Title: Proteins of a CO2-fed microbial electrosynthesis cathode biofilm community (reactor 1) [1-257 of 3601]

In microbial electrosynthesis, a microbial biofilm grows on an electrode and uses electrons from it, directly or via hydrogen, to reduce CO2 to organic acids. This biofilm was analysed on pieces of the carbon membrane of one reactor that made acetate, butyrate and caproate. Acetogens fix CO2 to acetyl-CoA through the Wood–Ljungdahl pathway, and chain-elongating bacteria extend acetyl-CoA into longer acids by reverse β-oxidation. Proteins were identified against gene predictions from the same reactor's metagenome, so names come from homology-based annotation.

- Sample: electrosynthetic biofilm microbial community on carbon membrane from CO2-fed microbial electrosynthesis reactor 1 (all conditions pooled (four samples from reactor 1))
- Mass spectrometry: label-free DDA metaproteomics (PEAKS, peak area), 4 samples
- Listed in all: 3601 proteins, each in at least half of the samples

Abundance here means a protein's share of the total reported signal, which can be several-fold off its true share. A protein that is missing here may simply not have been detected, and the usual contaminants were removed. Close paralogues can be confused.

1. hypothetical protein (AGIHAKBB_04843); 8%
2. Formate--tetrahydrofolate ligase (AGIHAKBB_69004); 5.6%
3. Formate--tetrahydrofolate ligase (AGIHAKBB_65580); 2.6%
4. Oligopeptide-binding protein AppA (AGIHAKBB_66092); 2.5%
5. hypothetical protein (AGIHAKBB_04842); 1.9%
6. NADP-specific glutamate dehydrogenase (AGIHAKBB_66945); 1.8%
7. Glycerol kinase (AGIHAKBB_17323); 1.7%
8. hypothetical protein (AGIHAKBB_68725); 1.6%
9. Propanediol utilization protein PduB (AGIHAKBB_65368); 1.6%
10. Oligopeptide-binding protein AppA (AGIHAKBB_04503); 1.5%
11. Corrinoid/iron-sulfur protein large subunit (AGIHAKBB_69007); 1.3%
12. Carbon monoxide dehydrogenase/acetyl-CoA synthase subunit alpha (AGIHAKBB_69006); 1.2%
13. hypothetical protein (AGIHAKBB_63698); 1.2%
14. Corrinoid/iron-sulfur protein large subunit (AGIHAKBB_64804); 1.1%
15. Glycerol uptake facilitator protein (AGIHAKBB_63409); 1.1%
16. Propanediol dehydratase large subunit (AGIHAKBB_65367); 1%
17. Carbon monoxide dehydrogenase/acetyl-CoA synthase subunit beta (AGIHAKBB_69005); 1%
18. hypothetical protein (AGIHAKBB_68591); 0.96%
19. hypothetical protein (AGIHAKBB_102497); 0.94%
20. Vitamin B12 transporter BtuB (AGIHAKBB_04479); 0.94%
21. Corrinoid/iron-sulfur protein small subunit (AGIHAKBB_64805); 0.82%
22. Fe(3+)-citrate-binding protein YfmC (AGIHAKBB_66087); 0.82%
23. Phosphate-binding protein PstS 3 (AGIHAKBB_01249); 0.76%
24. Putative sugar phosphate isomerase YwlF (AGIHAKBB_65404); 0.74%
25. 3-hydroxybutyryl-CoA dehydrogenase (AGIHAKBB_19678); 0.72%
26. V-type sodium ATPase subunit B (AGIHAKBB_63513); 0.7%
27. hypothetical protein (AGIHAKBB_00324); 0.7%
28. 5-methyltetrahydrofolate:corrinoid/iron-sulfur protein co-methyltransferase (AGIHAKBB_64803); 0.69%
29. Propanediol dehydratase small subunit (AGIHAKBB_65365); 0.65%
30. hypothetical protein (AGIHAKBB_23724); 0.64%
31. Vitamin B12 transporter BtuB (AGIHAKBB_04465); 0.63%
32. hypothetical protein (AGIHAKBB_19589); 0.62%
33. Acyl-CoA dehydrogenase short-chain specific (AGIHAKBB_19679); 0.56%
34. Formate--tetrahydrofolate ligase (AGIHAKBB_06272); 0.53%
35. V-type sodium ATPase catalytic subunit A (AGIHAKBB_63512); 0.52%
36. Acetyl-CoA acetyltransferase (AGIHAKBB_19676); 0.52%
37. NAD-specific glutamate dehydrogenase (AGIHAKBB_17604); 0.51%
38. hypothetical protein (AGIHAKBB_04914); 0.47%
39. Glycine betaine/carnitine/choline-binding protein OpuCC (AGIHAKBB_68235); 0.46%
40. Outer membrane protein 40 (AGIHAKBB_39528); 0.45%
41. PTS-dependent dihydroxyacetone kinase dihydroxyacetone-binding subunit DhaK (AGIHAKBB_17321); 0.45%
42. Glutamine-binding periplasmic protein (AGIHAKBB_65021); 0.43%
43. Short-chain-enoyl-CoA hydratase (AGIHAKBB_19677); 0.43%
44. Ribose import binding protein RbsB (AGIHAKBB_31284); 0.42%
45. 5-methyltetrahydrofolate:corrinoid/iron-sulfur protein co-methyltransferase (AGIHAKBB_69011); 0.41%
46. Leucine- isoleucine- valine- threonine- and alanine-binding protein (AGIHAKBB_64741); 0.4%
47. Pyruvate phosphate dikinase (AGIHAKBB_64025); 0.4%
48. hypothetical protein (AGIHAKBB_06575); 0.39%
49. Caffeyl-CoA reductase-Etf complex subunit CarD (AGIHAKBB_19680); 0.37%
50. V-type sodium ATPase subunit K (AGIHAKBB_63508); 0.37%
51. Glycine cleavage system H protein (AGIHAKBB_65574); 0.36%
52. Colicin I receptor (AGIHAKBB_04474); 0.34%
53. Hydroxypyruvate reductase (AGIHAKBB_05400); 0.34%
54. hypothetical protein (AGIHAKBB_59074); 0.33%
55. Elongation factor Tu (AGIHAKBB_65442); 0.33%
56. Corrinoid/iron-sulfur protein small subunit (AGIHAKBB_69010); 0.32%
57. Uptake hydrogenase large subunit (AGIHAKBB_69166); 0.31%
58. Na(+)-translocating ferredoxin:NAD(+) oxidoreductase complex subunit G (AGIHAKBB_37220); 0.31%
59. hypothetical protein (AGIHAKBB_79278); 0.31%
60. Leucine- isoleucine- valine- threonine- and alanine-binding protein (AGIHAKBB_68626); 0.3%
61. TonB-dependent receptor P26 (AGIHAKBB_102884); 0.3%
62. Caffeyl-CoA reductase-Etf complex subunit CarE (AGIHAKBB_19681); 0.29%
63. hypothetical protein (AGIHAKBB_23119); 0.29%
64. Multiple sugar-binding periplasmic receptor ChvE (AGIHAKBB_16124); 0.28%
65. hypothetical protein (AGIHAKBB_19572); 0.27%
66. 5-methyltetrahydrofolate:corrinoid/iron-sulfur protein co-methyltransferase (AGIHAKBB_06281); 0.27%
67. Pyruvate:ferredoxin oxidoreductase (AGIHAKBB_64223); 0.25%
68. Anaerobic nitric oxide reductase flavorubredoxin (AGIHAKBB_67780); 0.25%
69. Leucine-specific-binding protein (AGIHAKBB_66937); 0.25%
70. Bifunctional protein FolD protein (AGIHAKBB_69001); 0.24%
71. Caffeyl-CoA reductase-Etf complex subunit CarE (AGIHAKBB_06308); 0.24%
72. hypothetical protein (AGIHAKBB_107666); 0.24%
73. hypothetical protein (AGIHAKBB_64658); 0.24%
74. Proton-translocating ferredoxin:NAD(+) oxidoreductase complex subunit D (AGIHAKBB_37221); 0.23%
75. Glyceraldehyde-3-phosphate dehydrogenase (AGIHAKBB_19831); 0.23%
76. Acetyl-CoA acetyltransferase (AGIHAKBB_54352); 0.23%
77. Putative aldehyde dehydrogenase AldA (AGIHAKBB_51425); 0.22%
78. Dihydrolipoyl dehydrogenase (AGIHAKBB_65575); 0.22%
79. Formate--tetrahydrofolate ligase (AGIHAKBB_42445); 0.22%
80. Oligopeptide-binding protein OppA (AGIHAKBB_02830); 0.22%
81. D-allose-binding periplasmic protein (AGIHAKBB_113179); 0.22%
82. hypothetical protein (AGIHAKBB_28234); 0.21%
83. hypothetical protein (AGIHAKBB_56458); 0.21%
84. Bifunctional protein FolD protein (AGIHAKBB_65578); 0.21%
85. Hydroxylamine reductase (AGIHAKBB_23087); 0.21%
86. Butyryl-CoA:acetate CoA-transferase (AGIHAKBB_62928); 0.2%
87. Inosine-5'-monophosphate dehydrogenase (AGIHAKBB_69774); 0.2%
88. Methenyltetrahydrofolate cyclohydrolase (AGIHAKBB_69000); 0.2%
89. Propanediol utilization protein PduA (AGIHAKBB_65369); 0.2%
90. hypothetical protein (AGIHAKBB_28238); 0.2%
91. Bifunctional PGK/TIM (AGIHAKBB_19832); 0.19%
92. Succinate-semialdehyde dehydrogenase (acetylating) (AGIHAKBB_65356); 0.19%
93. Methionine-binding lipoprotein MetQ (AGIHAKBB_20167); 0.19%
94. Tungstate-binding protein TupA (AGIHAKBB_69070); 0.19%
95. Heme-binding protein A (AGIHAKBB_17441); 0.19%
96. Propanediol dehydratase medium subunit (AGIHAKBB_65366); 0.19%
97. hypothetical protein (AGIHAKBB_50187); 0.18%
98. Methylaspartate ammonia-lyase (AGIHAKBB_04986); 0.18%
99. A-type flagellin (AGIHAKBB_06472); 0.18%
100. Aspartate/prephenate aminotransferase (AGIHAKBB_105757); 0.18%
101. Enolase (AGIHAKBB_05140); 0.18%
102. Phosphate propanoyltransferase (AGIHAKBB_64571); 0.17%
103. Corrinoid/iron-sulfur protein large subunit (AGIHAKBB_06280); 0.17%
104. 60 kDa chaperonin (AGIHAKBB_68833); 0.17%
105. putative protein (AGIHAKBB_65166); 0.16%
106. ATP synthase subunit beta (AGIHAKBB_04786); 0.16%
107. Chaperone protein DnaK (AGIHAKBB_69566); 0.16%
108. 5-methyltetrahydrofolate:corrinoid/iron-sulfur protein co-methyltransferase (AGIHAKBB_65581); 0.16%
109. Protein LemA (AGIHAKBB_19862); 0.15%
110. Glutamine-binding periplasmic protein (AGIHAKBB_05076); 0.15%
111. Pyridoxal 5'-phosphate synthase subunit PdxS (AGIHAKBB_04400); 0.15%
112. hypothetical protein (AGIHAKBB_64342); 0.15%
113. Aldehyde oxidoreductase (AGIHAKBB_105512); 0.14%
114. Phosphoglucomutase (AGIHAKBB_65401); 0.14%
115. hypothetical protein (AGIHAKBB_114416); 0.14%
116. hypothetical protein (AGIHAKBB_52726); 0.14%
117. Maritimacin (AGIHAKBB_63088); 0.14%
118. Maritimacin (AGIHAKBB_37364); 0.14%
119. Glutamate decarboxylase (AGIHAKBB_20174); 0.14%
120. 3-hydroxybutyryl-CoA dehydrogenase (AGIHAKBB_06309); 0.14%
121. Periplasmic dipeptide transport protein (AGIHAKBB_64823); 0.14%
122. hypothetical protein (AGIHAKBB_05238); 0.14%
123. hypothetical protein (AGIHAKBB_64767); 0.13%
124. L-cystine-binding protein FliY (AGIHAKBB_63487); 0.13%
125. TonB-dependent receptor P3 (AGIHAKBB_88458); 0.13%
126. Ion-translocating oxidoreductase complex subunit G (AGIHAKBB_69089); 0.13%
127. hypothetical protein (AGIHAKBB_64771); 0.13%
128. hypothetical protein (AGIHAKBB_67735); 0.13%
129. Phosphate-binding protein PstS (AGIHAKBB_04403); 0.13%
130. Corrinoid/iron-sulfur protein small subunit (AGIHAKBB_06279); 0.13%
131. Carbon monoxide dehydrogenase 1 (AGIHAKBB_06270); 0.12%
132. hypothetical protein (AGIHAKBB_69575); 0.12%
133. Colicin I receptor (AGIHAKBB_68401); 0.12%
134. Tungstate-binding protein TupA (AGIHAKBB_17452); 0.12%
135. Bifunctional homocysteine S-methyltransferase/5 10-methylenetetrahydrofolate reductase (AGIHAKBB_65576); 0.12%
136. Short-chain-enoyl-CoA hydratase (AGIHAKBB_06305); 0.12%
137. TonB-dependent receptor SusC (AGIHAKBB_42071); 0.12%
138. TonB-dependent receptor P26 (AGIHAKBB_114399); 0.12%
139. Glycogen biosynthesis protein GlgD (AGIHAKBB_65053); 0.11%
140. Caffeyl-CoA reductase-Etf complex subunit CarD (AGIHAKBB_06307); 0.11%
141. Histidine biosynthesis bifunctional protein HisB (AGIHAKBB_65593); 0.11%
142. Acyl-CoA dehydrogenase short-chain specific (AGIHAKBB_06306); 0.11%
143. Leucine-specific-binding protein (AGIHAKBB_67579); 0.11%
144. Carbon monoxide dehydrogenase/acetyl-CoA synthase subunit alpha (AGIHAKBB_06282); 0.11%
145. hypothetical protein (AGIHAKBB_17583); 0.11%
146. putative amino acid permease YhdG (AGIHAKBB_37515); 0.11%
147. Colicin I receptor (AGIHAKBB_04487); 0.11%
148. Ketol-acid reductoisomerase (NAD(+)) (AGIHAKBB_105539); 0.11%
149. hypothetical protein (AGIHAKBB_69665); 0.11%
150. Rubrerythrin-1 (AGIHAKBB_65460); 0.1%
151. Methenyltetrahydromethanopterin cyclohydrolase (AGIHAKBB_23789); 0.1%
152. Ketol-acid reductoisomerase (NAD(+)) (AGIHAKBB_67327); 0.1%
153. NADP-reducing hydrogenase subunit HndC (AGIHAKBB_20052); 0.1%
154. TonB-dependent receptor P3 (AGIHAKBB_75034); 0.1%
155. K(+)-stimulated pyrophosphate-energized proton pump (AGIHAKBB_05143); 0.1%
156. Phthiodiolone/phenolphthiodiolone dimycocerosates ketoreductase (AGIHAKBB_23434); 0.1%
157. hypothetical protein (AGIHAKBB_33632); 0.098%
158. Oligopeptide-binding protein AppA (AGIHAKBB_24142); 0.098%
159. Pyruvate:ferredoxin oxidoreductase (AGIHAKBB_37442); 0.097%
160. Ketol-acid reductoisomerase (NAD(+)) (AGIHAKBB_63009); 0.096%
161. hypothetical protein (AGIHAKBB_69606); 0.096%
162. Rubrerythrin-1 (AGIHAKBB_23800); 0.095%
163. hypothetical protein (AGIHAKBB_04369); 0.094%
164. TonB-dependent receptor P39 (AGIHAKBB_40086); 0.094%
165. Histidinol-phosphate aminotransferase (AGIHAKBB_64036); 0.093%
166. V-type ATP synthase subunit C (AGIHAKBB_63510); 0.092%
167. Branched-chain-amino-acid aminotransferase (AGIHAKBB_113567); 0.091%
168. Elongation factor G (AGIHAKBB_19984); 0.091%
169. hypothetical protein (AGIHAKBB_46547); 0.09%
170. TonB-dependent receptor P3 (AGIHAKBB_46548); 0.09%
171. Proton-translocating ferredoxin:NAD(+) oxidoreductase complex subunit C (AGIHAKBB_37222); 0.089%
172. Outer membrane protein 40 (AGIHAKBB_102500); 0.089%
173. hypothetical protein (AGIHAKBB_105098); 0.088%
174. Thiosulfate sulfurtransferase YnjE (AGIHAKBB_105147); 0.088%
175. putative ABC transporter phosphonate/phosphite binding protein PhnD2 (AGIHAKBB_68458); 0.088%
176. Fructose-bisphosphate aldolase class 1 (AGIHAKBB_64679); 0.087%
177. Outer membrane protein assembly factor BamA (AGIHAKBB_04813); 0.087%
178. hypothetical protein (AGIHAKBB_28243); 0.086%
179. hypothetical protein (AGIHAKBB_04460); 0.086%
180. 60 kDa chaperonin (AGIHAKBB_24232); 0.086%
181. Nickel-binding periplasmic protein (AGIHAKBB_04501); 0.085%
182. Cytochrome bd-I ubiquinol oxidase subunit 1 (AGIHAKBB_00581); 0.084%
183. V-type sodium ATPase subunit B (AGIHAKBB_28517); 0.083%
184. Oligopeptide-binding protein OppA (AGIHAKBB_54783); 0.083%
185. Fructose-bisphosphate aldolase (AGIHAKBB_70031); 0.083%
186. hypothetical protein (AGIHAKBB_23627); 0.083%
187. hypothetical protein (AGIHAKBB_28239); 0.083%
188. TonB-dependent receptor P3 (AGIHAKBB_26114); 0.08%
189. Dihydrolipoyl dehydrogenase (AGIHAKBB_06277); 0.08%
190. Protein/nucleic acid deglycase 2 (AGIHAKBB_68893); 0.08%
191. hypothetical protein (AGIHAKBB_17645); 0.08%
192. Glutamate mutase epsilon subunit (AGIHAKBB_04985); 0.08%
193. hypothetical protein (AGIHAKBB_102727); 0.079%
194. hypothetical protein (AGIHAKBB_116643); 0.078%
195. Bacterial non-heme ferritin (AGIHAKBB_68812); 0.078%
196. Formate dehydrogenase H (AGIHAKBB_69033); 0.077%
197. Aldehyde oxidoreductase (AGIHAKBB_68874); 0.077%
198. Isocitrate lyase (AGIHAKBB_59326); 0.077%
199. hypothetical protein (AGIHAKBB_63929); 0.077%
200. hypothetical protein (AGIHAKBB_06219); 0.077%
201. hypothetical protein (AGIHAKBB_28237); 0.076%
202. 50S ribosomal protein L7/L12 (AGIHAKBB_64783); 0.075%
203. Fructose-1 6-bisphosphatase class 2 (AGIHAKBB_67884); 0.075%
204. Glucose-1-phosphate adenylyltransferase (AGIHAKBB_65052); 0.075%
205. NADP-reducing hydrogenase subunit HndD (AGIHAKBB_20053); 0.074%
206. Phosphate propanoyltransferase (AGIHAKBB_69756); 0.074%
207. NAD-specific glutamate dehydrogenase (AGIHAKBB_104004); 0.073%
208. Putative superoxide reductase (AGIHAKBB_70025); 0.073%
209. PTS-dependent dihydroxyacetone kinase 2 dihydroxyacetone-binding subunit DhaK (AGIHAKBB_19540); 0.072%
210. NADP-reducing hydrogenase subunit HndB (AGIHAKBB_20051); 0.071%
211. Glutamine-binding periplasmic protein (AGIHAKBB_04567); 0.071%
212. Propanediol utilization protein PduA (AGIHAKBB_37682); 0.07%
213. D-alanine--D-alanine ligase (AGIHAKBB_65398); 0.07%
214. Glycerol dehydratase large subunit (AGIHAKBB_37680); 0.069%
215. hypothetical protein (AGIHAKBB_102885); 0.068%
216. hypothetical protein (AGIHAKBB_69607); 0.068%
217. hypothetical protein (AGIHAKBB_24143); 0.068%
218. hypothetical protein (AGIHAKBB_102887); 0.067%
219. 60 kDa chaperonin (AGIHAKBB_17610); 0.067%
220. Vegetative catalase (AGIHAKBB_23181); 0.067%
221. V-type proton ATPase subunit E (AGIHAKBB_63509); 0.067%
222. Elongation factor Tu (AGIHAKBB_28454); 0.067%
223. Na(+)-translocating NADH-quinone reductase subunit F (AGIHAKBB_64807); 0.067%
224. hypothetical protein (AGIHAKBB_47640); 0.066%
225. putative FAD-linked oxidoreductase (AGIHAKBB_115572); 0.064%
226. NAD-specific glutamate dehydrogenase (AGIHAKBB_113245); 0.064%
227. Solute-binding protein (AGIHAKBB_00241); 0.064%
228. Bacillopeptidase F (AGIHAKBB_59072); 0.064%
229. Glyceraldehyde-3-phosphate dehydrogenase (AGIHAKBB_05136); 0.064%
230. 4-hydroxy-tetrahydrodipicolinate synthase (AGIHAKBB_67004); 0.063%
231. Chaperone protein DnaK (AGIHAKBB_64752); 0.063%
232. Rubrerythrin-1 (AGIHAKBB_19866); 0.062%
233. 3-hydroxybutyryl-CoA dehydrogenase (AGIHAKBB_17039); 0.061%
234. NAD-specific glutamate dehydrogenase (AGIHAKBB_15068); 0.061%
235. ATP synthase subunit b sodium ion specific (AGIHAKBB_04782); 0.061%
236. 2-hydroxymuconate tautomerase (AGIHAKBB_69777); 0.061%
237. (R)-phenyllactyl-CoA dehydratase beta subunit (AGIHAKBB_68461); 0.06%
238. Methenyltetrahydrofolate cyclohydrolase (AGIHAKBB_65579); 0.059%
239. Bifunctional homocysteine S-methyltransferase/5 10-methylenetetrahydrofolate reductase (AGIHAKBB_06276); 0.059%
240. TonB-dependent receptor P3 (AGIHAKBB_99043); 0.059%
241. Membrane lipoprotein TmpC (AGIHAKBB_00367); 0.059%
242. hypothetical protein (AGIHAKBB_59651); 0.059%
243. NADP-reducing hydrogenase subunit HndC (AGIHAKBB_69019); 0.058%
244. L-cystine-binding protein FliY (AGIHAKBB_04667); 0.058%
245. Aspartate-semialdehyde dehydrogenase (AGIHAKBB_69449); 0.058%
246. Nitric oxide reductase (AGIHAKBB_17404); 0.058%
247. Putative K(+)-stimulated pyrophosphate-energized sodium pump (AGIHAKBB_19836); 0.058%
248. O-acetylserine sulfhydrylase (AGIHAKBB_68627); 0.057%
249. Aldehyde-alcohol dehydrogenase (AGIHAKBB_105412); 0.057%
250. hypothetical protein (AGIHAKBB_04817); 0.057%
251. Alkyl hydroperoxide reductase C (AGIHAKBB_05207); 0.057%
252. L-cystine-binding protein FliY (AGIHAKBB_19543); 0.057%
253. Glycogen synthase (AGIHAKBB_65054); 0.056%
254. hypothetical protein (AGIHAKBB_40087); 0.056%
255. Pyruvate carboxylase (AGIHAKBB_68870); 0.055%
256. NADP-reducing hydrogenase subunit HndD (AGIHAKBB_69061); 0.055%
257. hypothetical protein (AGIHAKBB_67208); 0.055%

Wood–Ljungdahl enzymes rank high: formate–tetrahydrofolate ligase, both CO dehydrogenase/acetyl-CoA synthase subunits, the corrinoid iron-sulfur protein and its methyltransferase. A gene cluster for reverse β-oxidation is also prominent, with acetyl-CoA acetyltransferase, 3-hydroxybutyryl-CoA dehydrogenase, short-chain enoyl-CoA hydratase, short-chain acyl-CoA dehydrogenase and an electron-transfer flavoprotein subunit. Propanediol dehydratase, PduB, glycerol kinase and a glycerol uptake facilitator point to glycerol or diol use by some members, and many abundant entries are unannotated hypothetical proteins.